**Mus musculus Rdh5 Retinol dehydrogenase 5**

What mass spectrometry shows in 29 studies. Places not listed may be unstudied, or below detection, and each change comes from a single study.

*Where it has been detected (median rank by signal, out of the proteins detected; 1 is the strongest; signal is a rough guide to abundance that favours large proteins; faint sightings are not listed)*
* brain endothelial cells | #1500 of 4900 (4 studies, 930 to 2400)
* spinal cord stem cell cultures | #2800 of 7700 (1 study)
* cerebral cortex | #2600 of 6800 (2 studies, 2200 to 3100)
* retina | #2500 of 6100 (3 studies, 2100 to 3400)
* neural retina | #2700 of 6200 (2 studies, 1300 to 4100)
* cortex | #3000 of 6700 (1 study)
* hippocampus | #3200 of 6700 (4 studies, 1900 to 4500)
* cultured microglia | #3400 of 7000 (1 study)
* primary myoblasts | #3700 of 6000 (1 study)
* forebrain | #4700 of 7600 (1 study)
* dorsal root ganglion | #5100 of 8800 (2 studies, 4900 to 5300)
* glomeruli | #6000 of 9700 (1 study)

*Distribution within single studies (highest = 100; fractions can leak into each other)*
* cultured microglia 100, microglia 12
* hippocampus 100, cerebral cortex 28
* septum 100, cerebellum 21

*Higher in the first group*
* cytoplasmic fraction of bone marrow cells from INR leukemic mice co-cultured with bone marrow endothelial cells | Compound 27 Elovl1 inhibitor (5 days) vs vehicle | 2.8× (n=3)
* membrane fraction of bone marrow cells from INR leukemic mice co-cultured with bone marrow endothelial cells | Compound 27 Elovl1 inhibitor (7 days) vs vehicle | 2.8× (n=3)
* C2C12 mouse myotubes | sorafenib vs DMSO | 2.8× (n=3)
* cytoplasmic fraction of livers from 3-month-old C57BL/6 mice | p62 T352A knock-in vs p62 wild type, both with hepatocyte Atg7 knockout | 2.9×
* liver of mice | high-fat diet vs low-fat diet | 2.1× (n=5)
* liver of mice | high-fat diet vs normal chow diet | 1.7× (n=8)

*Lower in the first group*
* brain of C57BL/6J mice | 4 weeks vs 1 week of age | 2.1× (n=9)
* liver of mice | Suox knockout vs wild type | 3× (n=5)
* cytoplasmic fraction of livers from 3-month-old C57BL/6 mice | hepatocyte-specific Atg7 knockout vs control | 5.4×
* cytoplasmic fraction of livers from 3-month-old C57BL/6 mice | hepatocyte Atg7 knockout with p62 S351A vs control | 3.9×

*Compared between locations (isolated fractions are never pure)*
* Mus musculus | isolated brain endothelial cells vs full brain tissue | 36× higher (n=4)